**argT (Lysine / arginine / ornithine ABC transporter-periplasmic binding protein), Pseudomonas putida [Q88EH7]**

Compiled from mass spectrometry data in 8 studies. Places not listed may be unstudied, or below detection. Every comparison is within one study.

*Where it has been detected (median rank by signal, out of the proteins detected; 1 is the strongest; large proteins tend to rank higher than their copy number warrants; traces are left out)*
• cultured cells [no. 310 of 2100 (8 studies, middle half 230 to 340)]

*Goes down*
• engineered Pseudomonas putida KT2440 strain grown in M9 minimal medium; p-coumarate added to D-alanine and L-malate vs D-alanine and L-malate alone: 1.9x (n=3)
• Pseudomonas putida KT2440 strain HGL0638 cultured in M9 glucose medium; isoprenol vs no isoprenol: 1.5x (n=3)
• Pseudomonas putida KT2440 strain HGL0640 cultured in M9 glucose medium; isoprenol vs no isoprenol: 1.6x (n=3)
• Pseudomonas putida KT2440 cells; 0.5 uM PQQ vs DMSO, start-phase culture: 1.8x (n=4)
• Pseudomonas putida KT2440 cells; 50 uM PQQ vs DMSO, start-phase culture: 2.5x (n=4)

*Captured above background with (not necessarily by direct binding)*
• Pseudomonas putida KT2440 cells labeled in situ and enriched on streptavidin; PQQ2 probe vs native PQQ: 2.1x (n=4)